Title: RPL8, Ribosomal protein L8, Canis lupus

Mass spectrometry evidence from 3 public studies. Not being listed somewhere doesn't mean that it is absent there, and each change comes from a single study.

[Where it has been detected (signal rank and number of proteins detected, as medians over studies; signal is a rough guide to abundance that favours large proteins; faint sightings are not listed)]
- endothelial colony-forming cells — no. 360 of 7200 (1 study)

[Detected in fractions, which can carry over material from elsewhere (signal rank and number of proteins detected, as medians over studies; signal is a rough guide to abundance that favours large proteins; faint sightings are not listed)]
- dog uterine stromal cells, extracellular vesicles — no. 20 of 2200 (1 study)
- duodenum, mucus — no. 260 of 3300 (1 study)
- jejunum, mucus — no. 350 of 3500 (1 study)
- proximal colon, mucus — no. 470 of 3200 (1 study)
- ileum, mucus — no. 480 of 3100 (1 study)
- distal colon, mucus — no. 710 of 3600 (1 study)
- cecum, mucus — no. 710 of 2700 (1 study)